== oxaloacetate tautomerase (Dmel\CG5793), Drosophila melanogaster [Q9VDE2] ==

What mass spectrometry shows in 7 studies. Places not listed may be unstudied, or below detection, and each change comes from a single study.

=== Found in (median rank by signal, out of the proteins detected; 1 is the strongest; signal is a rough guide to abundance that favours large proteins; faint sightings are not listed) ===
head | no. 1000 of 5500 (2 studies, 900 to 1100)
flight muscle | no. 860 of 2200 (1 study)
larva | no. 1500 of 5100 (2 studies, 330 to 2700)
testis | no. 1900 of 5700 (1 study)
prepupa | no. 2800 of 6900 (1 study)

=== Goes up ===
P. entomophila infection (16 h) vs uninfected [dissected guts of adult male Drosophila melanogaster]: 1.6x (n=5)
P. entomophila infection (16 h) vs uninfected [dissected guts of adult female Drosophila melanogaster]: 1.8x (n=5)

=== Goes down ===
POLγ exonuclease-deficient mtDNA mutator vs tamas wild-type control [fat body of third instar Drosophila melanogaster larvae]: 3.4x (n=4)
POLγ exonuclease-deficient mtDNA mutator vs tamas wild-type control [whole third instar Drosophila melanogaster larvae]: 1.8x (n=4)